**OtopLa, Otopetrin-like a, isoform A, Drosophila melanogaster**

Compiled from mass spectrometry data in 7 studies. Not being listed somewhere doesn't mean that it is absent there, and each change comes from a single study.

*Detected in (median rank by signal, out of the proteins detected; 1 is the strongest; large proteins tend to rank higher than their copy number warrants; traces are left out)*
  head [rank 570 of 5300 (3 studies, 200 to 690)]
  larva [rank 1000 of 5000 (1 study)]
  flight muscle [rank 1200 of 2200 (1 study)]
  prepupa [rank 2800 of 6900 (1 study)]

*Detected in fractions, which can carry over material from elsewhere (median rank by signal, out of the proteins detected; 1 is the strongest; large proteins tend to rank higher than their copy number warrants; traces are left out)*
  brain, mitochondria [rank 120 of 2000 (1 study)]

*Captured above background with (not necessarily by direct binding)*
  active TurboID-Rab2 Q65L vs inactive TurboID-Rab2 S20N, in streptavidin pull-downs of biotinylated proteins from flies with pan-neuronal expression of TurboID-Rab2: 3.7× (n=4)